Title: Metabolite changes in human BT-474 breast cancer cells treated with 5 uM Fasnall

Human BT-474 breast cancer cells received 5 uM Fasnall or DMSO vehicle for 24 hours, and their intracellular metabolites were measured by targeted HILIC LC-MS/MS. Fasnall inhibits respiratory Complex I, which slows NADH oxidation and depletes tricarboxylic acid cycle intermediates. It was originally proposed as a fatty acid synthase inhibitor.

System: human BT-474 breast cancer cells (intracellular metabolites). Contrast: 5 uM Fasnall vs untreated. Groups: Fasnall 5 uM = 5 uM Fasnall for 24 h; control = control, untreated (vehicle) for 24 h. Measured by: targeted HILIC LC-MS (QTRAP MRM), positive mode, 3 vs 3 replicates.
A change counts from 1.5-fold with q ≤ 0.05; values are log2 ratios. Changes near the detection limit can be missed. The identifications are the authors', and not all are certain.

Of 92 compounds tested, 21 were higher and 16 lower in “Fasnall 5 uM” than in “control”.

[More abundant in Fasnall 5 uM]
- Hypoxanthine: +4.3, 3/3 agree
- Acetylcholine: +3.1, 3/3 agree
- Histidine: +2.5, 3/3 agree
- Kynurenic acid: +1.6, 3/3 agree
- Lysine: +1.4, 3/3 agree
- Choline: +1.3, 3/3 agree
- Guanine: +1.1, 3/3 agree
- Octanoyl-CoA: +1.1, 3/3 agree
- beta-Alanine: +1.0, 3/3 agree
- NADH: +1.0, 3/3 agree
- Valine: +1.0, 3/3 agree
- Adenine: +0.9, 3/3 agree
- Citrulline: +0.9, 3/3 agree
- Proline: +0.8, 3/3 agree
- CAR 1:0: +0.8, 3/3 agree
- Tryptophan: +0.8, 3/3 agree
- Glutamine: +0.7, 3/3 agree
- Thymidine: +0.7, 3/3 agree
- Tyrosine: +0.6, 3/3 agree
- Ornithine: +0.6, 3/3 agree
- Threonine: +0.6, 3/3 agree

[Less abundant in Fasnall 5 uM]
- CAR 5:0: -4.4, 3/3 agree
- CAR 3:0: -2.2, 3/3 agree
- Malonyl-CoA: -2.0, 3/3 agree
- Cyanocobalamin: -1.2, 3/3 agree
- Urea: -1.2, 3/3 agree
- Glutathione: -1.1, 3/3 agree
- CAR 4:0: -0.9, 3/3 agree
- Inosine: -0.9, 3/3 agree
- CAR 12:1: -0.9, 3/3 agree
- CAR 14:1: -0.9, 3/3 agree
- Dimethylglycine: -0.8, 3/3 agree
- CAR 13:0: -0.7, 3/3 agree
- CAR 20:1: -0.6, 3/3 agree
- NAD+: -0.6, 3/3 agree
- ATP: -0.6, 3/3 agree
- Pyroglutamic acid: -0.6, 3/3 agree

Malonyl-CoA, ATP, NAD+ and glutathione are lower, while NADH and hypoxanthine are higher. Several short-chain acylcarnitines, C5 most strongly, are reduced. Many amino acids and choline increase.